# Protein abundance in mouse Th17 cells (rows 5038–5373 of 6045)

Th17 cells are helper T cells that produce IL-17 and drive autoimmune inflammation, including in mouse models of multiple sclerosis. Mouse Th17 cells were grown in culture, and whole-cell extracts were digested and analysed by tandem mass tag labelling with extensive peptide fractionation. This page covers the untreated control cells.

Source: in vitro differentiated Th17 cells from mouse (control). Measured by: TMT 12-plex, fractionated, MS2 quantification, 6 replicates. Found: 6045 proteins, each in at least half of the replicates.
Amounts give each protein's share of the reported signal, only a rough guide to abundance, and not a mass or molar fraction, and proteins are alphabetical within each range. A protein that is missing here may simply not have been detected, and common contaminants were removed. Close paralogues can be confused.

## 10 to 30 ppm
• Abca3 Phospholipid-transporting ATPase ABCA3
• Abhd17a Alpha/beta hydrolase domain-containing protein 17A
• Abhd17b Alpha/beta hydrolase domain-containing protein 17B
• Abhd4 (Lyso)-N-acylphosphatidylethanolamine lipase
• Abhd6 Monoacylglycerol lipase ABHD6
• Acadsb Short/branched chain specific acyl-CoA dehydrogenase, mitochondrial
• Acd Adrenocortical dysplasia protein
• Actr5 Actin-related protein 5
• Adam10 Disintegrin and metalloproteinase domain-containing protein 10
• Adap1 ArfGAP with dual PH domains 1
• Adgre5 Adhesion G protein-coupled receptor E5
• Adss1 Adenylosuccinate synthetase isozyme 1
• Aebp2 Zinc finger protein AEBP2
• AI467606 Transmembrane protein C16orf54 homolog
• Alkbh2 DNA oxidative demethylase ALKBH2
• Amacr Alpha-methylacyl-CoA racemase
• Amdhd2 N-acetylglucosamine-6-phosphate deacetylase
• Anln Anillin
• Appl2 DCC-interacting protein 13-beta
• Arf5 ADP-ribosylation factor 5
• Arl14ep ARL14 effector protein
• Arl6ip4 ADP-ribosylation factor-like protein 6-interacting protein 4
• Armh3 Armadillo-like helical domain-containing protein 3
• Atf7 Activating transcription factor 7, isoform CRA_a
• Atp1a4 Sodium/potassium-transporting ATPase subunit alpha-4
• Atp6v0a1 V-type proton ATPase 116 kDa subunit a 1
• Atxn1 Ataxin-1
• Atxn7l1 Ataxin-7-like protein 1
• AU022252 Uncharacterized protein C1orf50 homolog
• Bacc1 BPTF-associated chromatin complex component 1
• Bach1 Transcription regulator protein BACH1
• Bahd1 Bromo adjacent homology domain-containing 1 protein
• Bax Apoptosis regulator BAX
• Blzf1 Golgin-45
• Btbd9 BTB/POZ domain-containing protein 9
• Btd Biotinidase
• Bud31 Protein BUD31 homolog
• Calcoco1 Calcium-binding and coiled-coil domain-containing protein 1
• Calhm2 Calcium homeostasis modulator protein 2
• Camk1d Calcium/calmodulin-dependent protein kinase type 1D
• Camkk2 Calcium/calmodulin-dependent protein kinase kinase 2
• Camlg Guided entry of tail-anchored proteins factor CAMLG
• Capn5 Calpain-5
• Carhsp1 Calcium-regulated heat stable protein 1
• Ccndbp1 Cyclin-D1-binding protein 1
• Ccnh Cyclin-H
• Ccsap Centriole, cilia and spindle-associated protein
• Cd27 CD27 antigen
• Cd37 Tetraspanin
• Cdca2 Cell division cycle-associated protein 2
• Cdk5 Cyclin-dependent kinase 5
• Cdk5rap1 Mitochondrial tRNA methylthiotransferase CDK5RAP1
• Cenpo Centromere protein O
• Cenpp Centromere protein P
• Cenpv Centromere protein V
• Cers2 Ceramide synthase 2
• Chsy1 Chondroitin sulfate synthase 1
• Ckmt1 Creatine kinase U-type, mitochondrial
• Clk4 Dual specificity protein kinase CLK4
• Cobll1 Cordon-bleu protein-like 1
• Cog2 Conserved oligomeric Golgi complex subunit 2
• Commd4 COMM domain-containing protein 4
• Cox19 Cytochrome c oxidase assembly protein COX19
• Cpeb4 Cytoplasmic polyadenylation element-binding protein 4
• Crlf3 Cytokine receptor-like factor 3
• Crmp1 Dihydropyrimidinase-related protein 1
• Cyba Cytochrome b-245 light chain
• Cybb NADPH oxidase 2
• Cyld Ubiquitin carboxyl-terminal hydrolase CYLD
• Cyria CYFIP-related Rac1 interactor A
• Cyth4 Cytohesin-4
• Dcaf17 DDB1- and CUL4-associated factor 17
• Ddit4 DNA damage-inducible transcript 4 protein
• Ddrgk1 DDRGK domain-containing protein 1
• Decr1 2,4-dienoyl-CoA reductase [(3E)-enoyl-CoA-producing], mitochondrial
• Dennd1c DENN domain-containing protein 1C
• Dgkd Diacylglycerol kinase delta
• Dhdds Dehydrodolichyl diphosphate synthase complex subunit Dhdds
• Dmac2l ATP synthase subunit s, mitochondrial
• Dnaaf10 Dynein axonemal assembly factor 10
• Dnajc24 DnaJ homolog subfamily C member 24
• Dnmt3b DNA (cytosine-5)-methyltransferase 3B
• Dop1b Protein DOP1B
• Dph5 Diphthine methyl ester synthase
• Dpp8 Dipeptidyl peptidase 8
• Dpy19l4 Probable C-mannosyltransferase DPY19L4
• Dstn Destrin
• Dzip3 E3 ubiquitin-protein ligase DZIP3
• Ect2 Protein ECT2
• Eef1akmt1 EEF1A lysine methyltransferase 1
• Endog Endonuclease G, mitochondrial
• Enoph1 Enolase-phosphatase E1
• Epg5 Ectopic P granules protein 5 homolog
• Eral1 GTPase Era, mitochondrial
• Ercc1 DNA excision repair protein ERCC-1
• Eri3 ERI1 exoribonuclease 3
• Exosc4 Exosome complex component RRP41
• Exosc9 Exosome complex component RRP45
• Extl3 Exostosin-like 3
• Fah Fumarylacetoacetase
• Fahd2a Oxaloacetate tautomerase Fahd2a, mitochondrial
• Fam111a Serine protease FAM111A
• Fam120c Constitutive coactivator of PPAR-gamma-like protein 2
• Fam177a1 Protein FAM177A1
• Fdx2 Ferredoxin-2, mitochondrial
• Fn3krp Ketosamine-3-kinase
• Fnta Protein farnesyltransferase/geranylgeranyltransferase type-1 subunit alpha
• Fscn1 Fascin
• Furin Furin
• Gabarap Gamma-aminobutyric acid receptor-associated protein
• Ganc Neutral alpha-glucosidase C
• Gde1 Glycerophosphodiester phosphodiesterase 1
• Gem GTP-binding protein GEM
• Gfer FAD-linked sulfhydryl oxidase ALR
• Gfi1 Zinc finger protein Gfi-1
• Gga1 ADP-ribosylation factor-binding protein GGA1
• Gm55359 Predicted gene, 55359
• Gnptg N-acetylglucosamine-1-phosphotransferase subunit gamma
• Golga1 Golgin subfamily A member 1
• Gpn1 GPN-loop GTPase 1
• Gtf3c6 General transcription factor 3C polypeptide 6
• H2-M3 Histocompatibility 2, M region locus 3
• H2bc26 Histone H2B type 3-B
• Hace1 E3 ubiquitin-protein ligase HACE1
• Helq Helicase POLQ-like
• Hif1an Hypoxia-inducible factor 1-alpha inhibitor
• Hint1 Adenosine 5'-monophosphoramidase HINT1
• Hint2 Adenosine 5'-monophosphoramidase HINT2
• Hmces Abasic site processing protein HMCES
• Hmg20b SWI/SNF-related matrix-associated actin-dependent regulator of chromatin subfamily E member 1-related
• Homer3 Homer protein homolog 3
• Hpse Heparanase
• Hrob Homologous recombination OB-fold protein
• Hs2st1 Heparan sulfate 2-O-sulfotransferase 1
• Ifngr1 Interferon gamma receptor 1
• Il12rb2 Interleukin-12 receptor subunit beta-2
• Ing3 Inhibitor of growth protein
• Ints6l Integrator complex subunit 6-like
• Itga5 Integrin alpha-5
• Itprip Inositol 1,4,5-trisphosphate receptor-interacting protein
• Ivns1abp Influenza virus NS1A-binding protein homolog
• Kansl3 KAT8 regulatory NSL complex subunit 3
• Kctd10 BTB/POZ domain-containing adapter for CUL3-mediated RhoA degradation protein 3
• Klhl25 Kelch-like protein 25
• Klrc1 Killer cell lectin-like receptor subfamily C, member 1
• L3mbtl2 Lethal(3)malignant brain tumor-like protein 2
• Lime1 Lck-interacting transmembrane adapter 1
• Lmf1 Lipase maturation factor 1
• Lsm1 U6 snRNA-associated Sm-like protein LSm1
• Ltb4r Leukotriene B4 receptor 1
• Lum Lumican
• Mak16 Protein MAK16 homolog
• Man2c1 Alpha-mannosidase 2C1
• Manbal Protein MANBAL
• Maoa Amine oxidase [flavin-containing] A
• Mapk7 Mitogen-activated protein kinase 7
• Mbnl3 Muscleblind-like protein 3
• Mbtd1 MBT domain-containing protein 1
• Mcee Methylmalonyl-CoA epimerase, mitochondrial
• Mcm10 Protein MCM10 homolog
• Mea1 Male-enhanced antigen 1
• Med25 Mediator of RNA polymerase II transcription subunit 25
• Med31 Mediator of RNA polymerase II transcription subunit 31
• Mef2d Myocyte-specific enhancer factor 2D
• Mfap3 Microfibril-associated glycoprotein 3
• Mical3 [F-actin]-monooxygenase MICAL3
• Mindy2 Ubiquitin carboxyl-terminal hydrolase MINDY-2
• Minpp1 Multiple inositol polyphosphate phosphatase 1
• Mkrn2 E3 ubiquitin-protein ligase makorin-2
• Mlxip MLX interacting protein, isoform CRA_a
• Mpp2 MAGUK p55 subfamily member 2
• Mrpl10 Large ribosomal subunit protein uL10m
• Mrpl34 Large ribosomal subunit protein bL34m
• Mrpl35 Large ribosomal subunit protein bL35m
• Mrpl47 Large ribosomal subunit protein uL29m
• Mrps11 Small ribosomal subunit protein uS11m
• Mrps18b Small ribosomal subunit protein mS40
• Mrps2 Small ribosomal subunit protein uS2m
• Mrps21 Small ribosomal subunit protein bS21m
• Mrps6 Small ribosomal subunit protein bS6m
• Msantd2 Myb/SANT-like DNA-binding domain-containing protein 2
• Mterf3 Transcription termination factor 3, mitochondrial
• Mtnd4 NADH-ubiquinone oxidoreductase chain 4
• Mtx2 Metaxin-2
• N4bp2 NEDD4-binding protein 2
• Nagk N-acetyl-D-glucosamine kinase
• Nckipsd NCK-interacting protein with SH3 domain
• Ndor1 NADPH-dependent diflavin oxidoreductase 1
• Ndst2 Bifunctional heparan sulfate N-deacetylase/N-sulfotransferase 2
• Nek6 Serine/threonine-protein kinase Nek6
• Nfxl1 Nuclear transcription factor, X-box-binding-like 1
• Nhlrc3 NHL repeat-containing protein 3
• Notch1 Neurogenic locus notch homolog protein 1
• Nsun6 tRNA (cytosine(72)-C(5))-methyltransferase NSUN6
• Numb Protein numb homolog
• Nxt1 NTF2-related export protein 1
• Orai1 Calcium release-activated calcium channel protein 1
• Orc4 Origin recognition complex subunit 4
• Orc6 Origin recognition complex subunit 6
• Osbpl7 Oxysterol-binding protein
• Ostf1 Osteoclast-stimulating factor 1
• P3h1 Prolyl 3-hydroxylase 1
• Pard6b Partitioning defective 6 homolog beta
• Pcif1 mRNA (2'-O-methyladenosine-N(6)-)-methyltransferase
• Pclaf PCNA-associated factor
• Pcyox1 Prenylcysteine oxidase 1
• Pde2a cGMP-dependent 3',5'-cyclic phosphodiesterase
• Pdxp Chronophin
• Pdzd8 PDZ domain-containing protein 8
• Pea15 Astrocytic phosphoprotein PEA-15
• Pex10 Peroxisome biogenesis factor 10
• Pex19 Peroxisomal biogenesis factor 19
• Phf10 PHD finger protein 10
• Pi4k2b Phosphatidylinositol 4-kinase type 2-beta
• Piga Phosphatidylinositol N-acetylglucosaminyltransferase subunit A
• Pip4k2c Phosphatidylinositol 5-phosphate 4-kinase type-2 gamma
• Pitpnm2 Membrane-associated phosphatidylinositol transfer protein 2
• Pkn2 Serine/threonine-protein kinase N2
• Plekhf2 Pleckstrin homology domain-containing family F member 2
• Pms1 PMS1 homolog 1, mismatch repair system component
• Pofut2 GDP-fucose protein O-fucosyltransferase 2
• Polr1d DNA-directed RNA polymerases I and III subunit RPAC2
• Polr2d DNA-directed RNA polymerase II subunit RPB4
• Polr3k DNA-directed RNA polymerase III subunit RPC10
• Ppm1d Protein phosphatase 1D
• Ppm1h Protein phosphatase 1H
• Ppp2r5e Serine/threonine-protein phosphatase 2A 56 kDa regulatory subunit epsilon isoform
• Ppp3r1 Calcineurin subunit B type 1
• Praf2 PRA1 family protein 2
• Prkar2a cAMP-dependent protein kinase type II-alpha regulatory subunit
• Proser2 Proline and serine-rich protein 2
• Prpsap1 Phosphoribosyl pyrophosphate synthase-associated protein 1
• Prr14 Proline-rich protein 14
• Ptpn3 Tyrosine-protein phosphatase non-receptor type 3
• Ptpn4 Tyrosine-protein phosphatase non-receptor type 4
• Rabl3 Rab-like protein 3
• Rad1 Cell cycle checkpoint protein RAD1
• Ramac RNA guanine-N7 methyltransferase activating subunit
• Rbm24 RNA-binding protein 24
• Rbmx2 RNA-binding motif protein, X-linked 2
• Rere Arginine-glutamic acid dipeptide repeats protein
• Rft1 Man(5)GlcNAc(2)-PP-dolichol translocation protein RFT1
• Rfxank DNA-binding protein RFXANK
• Rgs1 Regulator of G-protein signaling 1
• Riok2 Serine/threonine-protein kinase RIO2
• rp9 Retinitis pigmentosa 9 protein homolog
• Rpl13a-ps1 Uncharacterized protein
• Rpp25l Ribonuclease P protein subunit p25-like protein
• Rps6ka5 Ribosomal protein S6 kinase alpha-5
• Rps6kb2 Ribosomal protein S6 kinase beta-2
• Rraga Ras-related GTP-binding protein A
• Rwdd4 RWD domain-containing protein 4
• Saysd1 SAYSvFN domain-containing protein 1
• Scap Sterol regulatory element-binding protein cleavage-activating protein
• Sdhaf2 Succinate dehydrogenase assembly factor 2, mitochondrial
• Secisbp2l Selenocysteine insertion sequence-binding protein 2-like
• Senp8 Sentrin-specific protease 8
• Sephs1 Selenide, water dikinase 1
• Serpinb6a Serine (or cysteine) peptidase inhibitor, clade B, member 6a
• Serpinb6b NK13
• Sesn2 Sestrin-2
• Sf1 Splicing factor 1
• Sfmbt1 Scm-like with four MBT domains protein 1
• Sil1 Nucleotide exchange factor SIL1
• Sit1 Signaling threshold-regulating transmembrane adapter 1
• Skic8 Superkiller complex protein 8
• Slc28a2 Sodium/nucleoside cotransporter 2
• Slc38a1 Sodium-coupled neutral amino acid symporter 1
• Slfn2 Schlafen family member 2
• Smad4 Mothers against decapentaplegic homolog 4
• Smim12 Small integral membrane protein 12
• Smox Spermine oxidase
• Smyd2 N-lysine methyltransferase SMYD2
• Snrpd1 Small nuclear ribonucleoprotein Sm D1
• Snx30 Sorting nexin-30
• Spc24 Kinetochore protein Spc24
• Spg21 Maspardin
• St3gal4 CMP-N-acetylneuraminate-beta-galactosamide-alpha-2,3-sialyltransferase 4
• Stard3 StAR-related lipid transfer protein 3
• Stard4 StAR-related lipid transfer protein 4
• Stk25 Serine/threonine-protein kinase 25
• Taf15 TAF15 RNA polymerase II, TATA box binding protein (TBP)-associated factor
• Tbc1d22a TBC1 domain family member 22A
• Tbc1d25 TBC1 domain family member 25
• Tbc1d31 TBC1 domain family member 31
• Tbc1d5 TBC1 domain family member 5
• Tbcel Tubulin-specific chaperone cofactor E-like protein
• Tfpt TCF3 fusion partner homolog
• Tha1 L-threonine aldolase
• Thbs1 Thrombospondin-1
• Timm29 Mitochondrial import inner membrane translocase subunit Tim29
• Timp2 Metalloproteinase inhibitor 2
• Tinf2 TERF1-interacting nuclear factor 2
• Tjp2 Tight junction protein 2
• Tm9sf1 Transmembrane 9 superfamily member 1
• Tmco6 Transmembrane and coiled-coil domain-containing protein 6
• Tmem131l Transmembrane protein 131-like
• Tmx4 Thioredoxin-related transmembrane protein 4
• Tnfrsf1b Tumor necrosis factor receptor superfamily member 1B
• Tprn Taperin
• Trappc4 Trafficking protein particle complex subunit 4
• Trim34a E3 ubiquitin-protein ligase TRIM34A
• Ttc14 Tetratricopeptide repeat protein 14
• Tti2 TELO2-interacting protein 2
• Ttk Dual specificity protein kinase TTK
• Tubb6 Tubulin beta-6 chain
• Tusc3 Dolichyl-diphosphooligosaccharide--protein glycosyltransferase subunit TUSC3
• Txndc15 Thioredoxin domain-containing protein 15
• Ubl3 Ubiquitin-like protein 3
• Uck2 Uridine-cytidine kinase 2
• Usp1 Ubiquitin carboxyl-terminal hydrolase 1
• Usp42 Ubiquitin carboxyl-terminal hydrolase 42
• Vamp4 Vesicle-associated membrane protein 4
• Vamp7 Vesicle-associated membrane protein 7
• Vps13c Intermembrane lipid transfer protein VPS13C
• Vps37b Vacuolar protein sorting-associated protein 37B
• Vps54 Vacuolar protein sorting-associated protein 54
• Vrk2 Serine/threonine-protein kinase VRK2
• Wasl Actin nucleation-promoting factor WASL
• Wbscr22 MCG16714, isoform CRA_a
• Wdr11 Bromodomain and WD repeat domain containing 2, isoform CRA_a
• Wdr18 WD repeat-containing protein 18
• Xiap E3 ubiquitin-protein ligase XIAP
• Xrcc5 X-ray repair cross-complementing protein 5
• Yrdc Threonylcarbamoyl-AMP synthase
• Zbtb40 Zinc finger and BTB domain-containing 40
• Zc3h12d Probable ribonuclease ZC3H12D
• Zfp446 Zinc finger protein 446
• Zfp53 KRAB-containing zinc-finger protein KRAZ1
• Zfp748 Zinc finger protein 748
• Zfyve19 Abscission/NoCut checkpoint regulator
• Zgpat Zinc finger CCCH-type with G patch domain-containing protein
• Znf513 Zinc finger protein 513
• Znf654 Zinc finger protein 654
• Zranb3 DNA annealing helicase and endonuclease ZRANB3
• Zrsr2 U2 small nuclear ribonucleoprotein auxiliary factor 35 kDa subunit-related protein 2